# SM 43:1;O3

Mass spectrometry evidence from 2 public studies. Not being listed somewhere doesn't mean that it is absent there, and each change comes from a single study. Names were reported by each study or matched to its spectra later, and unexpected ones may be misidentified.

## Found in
- whole body (Haemonchus contortus)	1 study
- adrenal gland (Mus musculus)	1 study
- small intestine (Mus musculus)	1 study
- testis (Mus musculus)	1 study